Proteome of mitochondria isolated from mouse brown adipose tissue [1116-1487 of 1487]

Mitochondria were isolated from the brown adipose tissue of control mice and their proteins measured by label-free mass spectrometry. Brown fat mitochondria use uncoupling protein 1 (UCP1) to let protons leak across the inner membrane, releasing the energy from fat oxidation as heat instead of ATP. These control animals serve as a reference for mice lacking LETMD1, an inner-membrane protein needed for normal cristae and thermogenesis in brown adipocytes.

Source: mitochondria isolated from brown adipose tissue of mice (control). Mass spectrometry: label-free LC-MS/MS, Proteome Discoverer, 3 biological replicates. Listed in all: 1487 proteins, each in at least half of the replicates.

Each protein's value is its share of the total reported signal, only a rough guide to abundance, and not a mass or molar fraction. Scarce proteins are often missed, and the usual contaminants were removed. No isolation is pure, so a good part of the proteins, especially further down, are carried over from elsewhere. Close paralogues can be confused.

rank,gene,amount (ppm),annotated in
1116,Ctsa,13,
1117,Nid1,13,secreted and extracellular space
1118,Mesd,13,endoplasmic reticulum
1119,Lman1,13,endoplasmic reticulum and Golgi
1120,Tubb5,13,cytoplasm and cytoskeleton
1121,Lyrm2,13,mitochondrion
1122,Nefl,13,cell projection and axon
1123,Dync2h1,13,cytoplasm and cytoskeleton
1124,Add1,12,cytoplasm and cytoskeleton
1125,Coa5,12,
1126,Card19,12,endoplasmic reticulum and mitochondrion
1127,Nudt2,12,
1128,Clptm1,12,membrane
1129,Ergic1,12,
1130,Trarg1,12,cell membrane and endomembrane system
1131,Rpl14,12,cytoplasm
1132,Plbd1,12,lysosome
1133,Oma1,12,mitochondrion
1134,Rpl13,12,cytoplasm
1135,Slc25a46,12,mitochondrion
1136,Pdlim5,12,postsynaptic density and presynapse
1137,Septin9,12,cytoplasm and cytoskeleton
1138,Eif3c,12,cytoplasm
1139,Mrpl57,12,mitochondrion
1140,Glrx2,12,mitochondrion and nucleus
1141,Abhd5,12,cytoplasm and lipid droplet
1142,Rpl7a,12,cytoplasm
1143,Abhd16a,12,membrane
1144,Gusb,12,lysosome and endoplasmic reticulum
1145,Prkag3,12,
1146,Mydgf,11,secreted and endoplasmic reticulum
1147,Sec61b,11,endoplasmic reticulum
1148,Dynll1,11,cytoplasm and cytoskeleton
1149,Hddc2,11,
1150,Pdpr,11,mitochondrion
1151,Mterf2,11,mitochondrion
1152,Mrps33,11,mitochondrion
1153,Tjp2,11,
1154,Mrpl23,11,mitochondrion
1155,Chp1,11,nucleus and cytoplasm
1156,Snd1,11,cytoplasm and nucleus
1157,Sar1a,11,
1158,Idh1,11,cytoplasm and cytosol
1159,Mcpt3,11,
1160,Bak1,11,mitochondrion
1161,Abhd6,11,late endosome membrane and lysosome
1162,Acp5,11,lysosome
1163,H1-4,11,nucleus and chromosome
1164,Mars2,11,mitochondrion
1165,Cpq,11,endoplasmic reticulum and Golgi
1166,Myo9b,11,cytoplasm and cell cortex
1167,Tmpo,11,nucleus and chromosome
1168,Tmem177,11,mitochondrion
1169,Rpl11,11,nucleus and nucleolus
1170,Tmem160,10,mitochondrion
1171,Gstm1,10,cytoplasm
1172,Ca1,10,cytoplasm
1173,Ndufaf6,10,mitochondrion
1174,Sgcd,10,cell membrane and sarcolemma
1175,Rps13,10,cytoplasm and nucleus
1176,H1-5,10,nucleus and chromosome
1177,Golim4,10,Golgi and endosome membrane
1178,Slc25a31,10,mitochondrion and membrane
1179,Ahsg,10,
1180,Pgs1,9.9,mitochondrion
1181,Tfrc,9.9,cell membrane and melanosome
1182,Macroh2a1,9.9,nucleus and chromosome
1183,Emc2,9.8,endoplasmic reticulum
1184,Cmpk1,9.7,nucleus and cytoplasm
1185,Gcn1,9.7,cytoplasm
1186,Prdx6,9.7,cytoplasm and lysosome
1187,Hebp1,9.6,cytoplasm
1188,Ywhaq,9.6,cytoplasm
1189,Gpt2,9.5,
1190,Tmem245,9.5,membrane
1191,Rnls,9.4,secreted
1192,Rpl8,9.4,cytoplasm
1193,Hmgb1,9.3,nucleus and cytoplasm
1194,Col4a2,9.2,secreted and extracellular space
1195,Gatc,9.1,mitochondrion
1196,Pygl,9.1,cytoplasm and cytosol
1197,Armc10,9.1,endoplasmic reticulum and mitochondrion
1198,Arpc3,9.1,cytoplasm and cytoskeleton
1199,Dpt,9.1,secreted and extracellular space
1200,Golga5,8.9,Golgi
1201,Prdx4,8.9,cytoplasm and endoplasmic reticulum
1202,Apoe,8.9,secreted and extracellular space
1203,Uqcc3,8.8,mitochondrion
1204,Map4,8.8,cytoplasm and cytoskeleton
1205,Tmed2,8.8,
1206,Rpl24,8.7,cytoplasm
1207,Atp6v0d1,8.7,membrane and lysosome
1208,Tnnc1,8.7,
1209,Nsdhl,8.7,endoplasmic reticulum and lipid droplet
1210,Rpl23,8.7,cytoplasm
1211,Nomo1,8.5,endoplasmic reticulum
1212,Dag1,8.4,secreted and extracellular space
1213,Lyrm7,8.4,mitochondrion
1214,Acp2,8.3,lysosome
1215,Fmr1,8.3,cytoplasm and cytoplasmic ribonucleoprotein granule
1216,Rps11,8.2,cytoplasm and nucleus
1217,Cct6a,8.2,cytoplasm
1218,Rps19,8.1,
1219,Trnt1,8.1,mitochondrion and cytoplasm
1220,Mrc1,8.1,endosome membrane and cell membrane
1221,Hmox2,8,microsome membrane and endoplasmic reticulum
1222,Ryr3,8,sarcoplasmic reticulum membrane
1223,Chchd10,8,
1224,Cstb,7.9,cytoplasm
1225,Aldh18a1,7.9,mitochondrion
1226,Actn4,7.9,
1227,Sec22b,7.9,endoplasmic reticulum and Golgi
1228,Manf,7.8,secreted and endoplasmic reticulum
1229,Eif3e,7.7,cytoplasm and nucleus
1230,Gcat,7.7,mitochondrion and nucleus
1231,Faf2,7.7,cytoplasm and lipid droplet
1232,Nudt7,7.7,peroxisome
1233,Hax1,7.6,mitochondrion and endoplasmic reticulum
1234,Txndc12,7.6,endoplasmic reticulum
1235,Lamc1,7.6,
1236,Vti1b,7.6,early endosome membrane and late endosome membrane
1237,Rps15a,7.5,cytoplasm and nucleus
1238,Rab2a,7.5,endoplasmic reticulum and melanosome
1239,Actr2,7.4,cytoplasm and cytoskeleton
1240,Ywhab,7.3,cytoplasm and melanosome
1241,Endog,7.3,mitochondrion
1242,Rab1a,7.3,Golgi and endoplasmic reticulum
1243,Tcp1,7.2,cytoplasm and cytosol
1244,Hexa,7.2,lysosome
1245,C3,7.2,secreted and cell surface
1246,Erlin2,7.2,endoplasmic reticulum
1247,Cct8,7.2,cytoplasm and cytoskeleton
1248,Rtcb,7,nucleus and cytoplasm
1249,Tns1,6.9,cell surface and cell junction
1250,Gna13,6.9,membrane and melanosome
1251,Atp6v1b2,6.7,apical cell membrane and melanosome
1252,Mettl7a1,6.6,
1253,Pde3b,6.6,membrane
1254,Rala,6.6,cell membrane and cleavage furrow
1255,Mul1,6.6,mitochondrion and peroxisome
1256,Cnp,6.5,membrane and melanosome
1257,Krt18,6.5,nucleus and cytoplasm
1258,Itpr1,6.4,endoplasmic reticulum and cytoplasmic vesicle
1259,Gdi2,6.3,cytoplasm and membrane
1260,Sirt3,6.3,mitochondrion and cytoplasm
1261,Rpl4,6.2,cytoplasm
1262,Bag3,6.2,nucleus and cytoplasm
1263,Rpl27,6.2,cytoplasm and cytosol
1264,Hmgn5,6.2,nucleus
1265,Hacl1,6.1,peroxisome
1266,Hspb1,6.1,cytoplasm and nucleus
1267,Copa,6.1,cytoplasm and Golgi
1268,Nav1,6,cytoplasm and cytoskeleton
1269,Tpm3,6,cytoplasm and cytoskeleton
1270,Mthfd2,6,mitochondrion
1271,Sncg,6,cytoplasm and perinuclear region
1272,Sypl1,5.9,cytoplasmic vesicle membrane and melanosome
1273,Eno3,5.9,cytoplasm
1274,Man2b1,5.8,lysosome
1275,Cisd2,5.8,endoplasmic reticulum and mitochondrion
1276,Erp44,5.7,endoplasmic reticulum
1277,Acaa1b,5.7,peroxisome
1278,Eef1b2,5.6,
1279,Ptrh2,5.6,mitochondrion
1280,Slc25a15,5.5,mitochondrion
1281,Tmed9,5.4,endoplasmic reticulum and Golgi
1282,Hsdl1,5.4,mitochondrion
1283,Mybpc1,5.4,
1284,Stx17,5.3,endoplasmic reticulum and smooth endoplasmic reticulum membrane
1285,Esyt2,5.3,cell membrane and endoplasmic reticulum
1286,Cyct,5.3,mitochondrion
1287,Sypl2,5.3,membrane
1288,G3bp2,5.2,cytoplasm and stress granule
1289,Gm3839,5.1,
1290,Mrpl32,5.1,mitochondrion
1291,Gk,5.1,mitochondrion and nucleus
1292,Immp2l,5.1,mitochondrion
1293,Retn,5,secreted
1294,Hrg,5,
1295,Zgrf1,5,nucleus
1296,Myh10,5,
1297,Cbr3,4.9,cytoplasm
1298,Pdp1,4.9,
1299,Gnaq,4.9,cell membrane and Golgi
1300,Bgn,4.9,secreted and extracellular space
1301,Kif21b,4.9,
1302,H1-3,4.9,nucleus and chromosome
1303,Ppp2r1a,4.8,cytoplasm and nucleus
1304,Rpl18a,4.8,cytoplasm
1305,Prxl2b,4.8,cytoplasm and cytosol
1306,Cox19,4.8,cytoplasm and cytosol
1307,Stt3a,4.8,endoplasmic reticulum
1308,Rps25,4.7,cytoplasm
1309,Naaa,4.7,lysosome and membrane
1310,Nsf,4.7,cytoplasm
1311,Tmem223,4.7,mitochondrion
1312,Rpl27a,4.7,cytoplasm
1313,Coq10b,4.6,mitochondrion
1314,Ube2n,4.6,nucleus and cytoplasm
1315,Ces1c,4.6,endoplasmic reticulum
1316,Cyp2d22,4.5,
1317,Psme1,4.4,
1318,Tpt1,4.4,cytoplasm
1319,Dpm1,4.4,endoplasmic reticulum
1320,Fastkd2,4.3,mitochondrion
1321,Emd,4.3,nucleus
1322,Eif3a,4.2,cytoplasm and cytoskeleton
1323,Itpr2,4.2,endoplasmic reticulum and cytoplasmic vesicle
1324,Coro1c,4.2,cell membrane and cell projection
1325,Pcbp1,4.1,nucleus and cytoplasm
1326,Lrp1,4.1,
1327,Rps14,4.1,cytoplasm and nucleus
1328,Mterf4,4,mitochondrion
1329,Tcaim,4,
1330,Sfxn2,3.9,mitochondrion
1331,Slc25a29,3.9,mitochondrion
1332,Gm55359,3.8,
1333,Dmtn,3.8,cytoplasm and cytosol
1334,Me2,3.8,mitochondrion
1335,Uggt1,3.8,endoplasmic reticulum
1336,Nudt6,3.7,cytoplasm and nucleus
1337,Eif3b,3.6,cytoplasm and stress granule
1338,Magt1,3.6,cell membrane and endoplasmic reticulum
1339,Rps9,3.6,cytoplasm and nucleus
1340,Rad21,3.6,nucleus and chromosome
1341,Bche,3.6,secreted
1342,Gls,3.6,mitochondrion and cytoplasm
1343,Hnrnpl,3.5,
1344,Rpn2,3.5,endoplasmic reticulum
1345,Tmx1,3.5,endoplasmic reticulum and mitochondrion
1346,Pi4ka,3.4,cytoplasm and cell membrane
1347,Aldoc,3.4,
1348,Dynll2,3.4,cytoplasm and cytoskeleton
1349,Gnai1,3.4,nucleus and cytoplasm
1350,Ssr1,3.4,endoplasmic reticulum
1351,Ldah,3.4,lipid droplet and endoplasmic reticulum
1352,Actbl2,3.4,cytoplasm and cytoskeleton
1353,Ctsc,3.3,lysosome
1354,Lmnb2,3.3,nucleus
1355,Capzb,3.3,
1356,Tm9sf3,3.3,membrane
1357,H6pd,3.3,endoplasmic reticulum
1358,Spryd4,3.2,
1359,Septin7,3.2,cytoplasm and chromosome
1360,Sfpq,3.2,nucleus and cytoplasm
1361,Reep6,3.2,endoplasmic reticulum and cytoplasmic vesicle
1362,Rps17,3.1,cytoplasm and nucleus
1363,Tmco1,3.1,endoplasmic reticulum and Golgi
1364,Dnajc30,3.1,mitochondrion
1365,Acbd5,3.1,peroxisome
1366,Rpl13a,3,cytoplasm
1367,Arxes2,3,endoplasmic reticulum
1368,Thrsp,3,nucleus and cytoplasm
1369,Fhit,2.9,cytoplasm and nucleus
1370,Isoc2b,2.9,cytoplasm and nucleus
1371,Sun2,2.9,nucleus and endosome membrane
1372,Nif3l1,2.9,cytoplasm and nucleus
1373,Slc25a34,2.8,mitochondrion
1374,Fdx2,2.8,mitochondrion
1375,Mtdh,2.8,endoplasmic reticulum and nucleus
1376,Rbbp4,2.8,nucleus and chromosome
1377,Coro1a,2.8,cytoplasm and cytoskeleton
1378,Fth1,2.7,cytoplasm and cytoplasmic vesicle
1379,Mrm2,2.7,mitochondrion
1380,Cenpv,2.7,chromosome and centromere
1381,Rab5a,2.6,cell membrane and early endosome membrane
1382,Fsip2,2.6,
1383,Rtn2,2.6,endoplasmic reticulum and sarcoplasmic reticulum membrane
1384,Ssr4,2.6,
1385,Eif5a,2.6,cytoplasm and nucleus
1386,Arsb,2.6,
1387,Cct7,2.6,cytoplasm
1388,Ugt1a6,2.6,microsome and endoplasmic reticulum
1389,Rpl21,2.6,cytoplasm and cytosol
1390,Tk2,2.5,
1391,Ncl,2.5,nucleus and nucleolus
1392,Ncln,2.5,endoplasmic reticulum
1393,Pfn1,2.5,cytoplasm and cytoskeleton
1394,Dek,2.4,nucleus
1395,Gaa,2.4,lysosome
1396,Rer1,2.3,Golgi
1397,Pld4,2.3,endoplasmic reticulum and Golgi
1398,Ddx5,2.3,nucleus and nucleolus
1399,Tmcc2,2.2,
1400,Dad1,2.2,endoplasmic reticulum
1401,Eif2s1,2.2,cytoplasm and stress granule
1402,Sorbs1,2.1,cell junction and adherens junction
1403,Emc7,2.1,endoplasmic reticulum
1404,Nme1,2.1,cytoplasm and nucleus
1405,Stx12,2.1,endosome membrane and Golgi
1406,Erp29,2.1,endoplasmic reticulum and melanosome
1407,Eif4g2,2,
1408,Angel2,2,
1409,Tmem43,1.9,endoplasmic reticulum and nucleus
1410,Mfap5,1.9,
1411,Coq8b,1.9,mitochondrion and cytoplasm
1412,Igkc,1.9,
1413,Mlh1,1.8,nucleus and chromosome
1414,Capns1,1.8,cytoplasm and cell membrane
1415,Cdh13,1.8,cell membrane and cytoplasm
1416,Vwa5a,1.8,
1417,Pvalb,1.8,
1418,Vamp8,1.8,
1419,Tor1aip1,1.7,nucleus
1420,Pex14,1.7,peroxisome
1421,Pacsin2,1.6,cytoplasm and cytoskeleton
1422,Prkar2a,1.6,
1423,Bin1,1.6,nucleus and cytoplasm
1424,Mif,1.6,secreted and cytoplasm
1425,Spcs2,1.5,endoplasmic reticulum
1426,Nsun4,1.5,mitochondrion
1427,Ipo5,1.5,cytoplasm and nucleus
1428,Lrpap1,1.5,rough endoplasmic reticulum lumen and endoplasmic reticulum
1429,Dpep1,1.5,apical cell membrane and cell projection
1430,Cd99,1.4,membrane
1431,Dars1,1.4,cytoplasm
1432,Elmod2,1.4,
1433,Smpdl3a,1.4,secreted
1434,Arl6ip5,1.4,endoplasmic reticulum and cell membrane
1435,Bcam,1.3,cell membrane
1436,Micu1,1.3,mitochondrion
1437,Slc25a36,1.3,mitochondrion
1438,Rpl12,1.3,cytoplasm
1439,Dnm2,1.3,
1440,Ist1,1.3,cytoplasmic vesicle and cytoplasm
1441,Pex3,1.3,
1442,Hnrnpu,1.3,nucleus and chromosome
1443,Txndc5,1.2,
1444,Thnsl1,1.2,
1445,Dtd1,1.2,nucleus and cytoplasm
1446,Cast,1.2,
1447,Tmem205,1.1,
1448,Aga,1.1,lysosome
1449,Trabd,1.1,
1450,Rpl9,1.1,
1451,Scfd1,1,cytoplasm and endoplasmic reticulum
1452,Rnaset2a,1,secreted and lysosome
1453,Tfb1m,1,mitochondrion
1454,Actn1,0.99,
1455,Sypl,0.93,
1456,Vamp3,0.93,early endosome membrane and recycling endosome membrane
1457,Gns,0.91,lysosome
1458,Anpep,0.91,cell membrane
1459,Hsp90aa1,0.87,nucleus and cytoplasm
1460,Myl6b,0.86,
1461,Hars1,0.74,cytoplasm
1462,Iqgap1,0.71,cell membrane and nucleus
1463,Acsl4,0.69,mitochondrion and peroxisome
1464,Numa1,0.65,nucleus and nucleoplasm
1465,Lasp1,0.64,
1466,Dpysl2,0.61,cytoplasm and cytosol
1467,Sars1,0.57,cytoplasm and nucleus
1468,P33monox,0.56,cytoplasm
1469,Ctnnd1,0.53,cell junction and adherens junction
1470,Krt7,0.52,
1471,Rdx,0.51,cell membrane and cytoplasm
1472,Preb,0.51,
1473,Adrb3,0.48,cell membrane
1474,Pabpc4,0.48,
1475,Tbc1d4,0.44,cytoplasm
1476,Acp1,0.43,cytoplasm
1477,Cp,0.38,
1478,Polrmt,0.36,mitochondrion
1479,Mia3,0.32,endoplasmic reticulum
1480,Alyref,0.23,nucleus and cytoplasm
1481,Snx2,0.22,early endosome membrane and cell projection
1482,Elavl1,0.17,cytoplasm and nucleus
1483,Akap12,0.16,
1484,Slc25a25,0.15,mitochondrion
1485,Atp6v1h,0.13,cytoplasmic vesicle and clathrin-coated vesicle membrane
1486,Sec31a,0.097,cytoplasm and cytoplasmic vesicle
1487,Tnxb,0.077,